Title: HBAA, Hemoglobin subunit alpha-A in Gallus gallus

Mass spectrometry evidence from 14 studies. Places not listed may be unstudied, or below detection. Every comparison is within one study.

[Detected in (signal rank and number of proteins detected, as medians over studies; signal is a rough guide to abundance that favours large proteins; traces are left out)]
- skeletal muscle; no. 3 of 1000 (1 study)
- brain; no. 22 of 6300 (1 study)
- liver; no. 16 of 3300 (2 studies, 8 to 24)
- breast muscle; no. 30 of 840 (2 studies, 6 to 54)
- blood plasma; no. 26 of 410 (2 studies, 10 to 43)
- blood serum; no. 14 of 29 (1 study)
- upper beak epithelium; no. 200 of 1500 (1 study)
- egg tooth; no. 430 of 1400 (1 study)
- bursa of Fabricius (Gallus gallus with Reticuloendotheliosis virus); no. 960 of 5600 (1 study)
- DT40 cells; no. 1500 of 5100 (2 studies, 830 to 2100)

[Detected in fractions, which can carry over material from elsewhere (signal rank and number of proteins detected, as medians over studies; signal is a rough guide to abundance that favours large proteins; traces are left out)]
- pectoralis major muscle, sarcoplasmic reticulum; no. 160 of 1700 (1 study)

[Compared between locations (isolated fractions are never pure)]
- migrasomes (collagen) vs cell body — Gallus gallus embryo cells — 2× higher (n=3)